**fam114a2 – Family with sequence similarity 114 member A2 in Danio rerio**

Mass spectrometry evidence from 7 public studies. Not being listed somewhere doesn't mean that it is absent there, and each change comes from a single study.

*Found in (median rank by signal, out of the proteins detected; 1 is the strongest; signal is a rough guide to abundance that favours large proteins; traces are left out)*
liver; rank 1700 of 5200 (1 study)
embryo; rank 2900 of 7700 (1 study)
PAC2 cells; rank 2700 of 6400 (1 study)
sperm; rank 2600 of 4700 (1 study)
ventricle; rank 3100 of 5000 (1 study)
atrium; rank 3200 of 5300 (1 study)
larval trunk; rank 3400 of 5700 (1 study)
larva; rank 4100 of 6000 (1 study)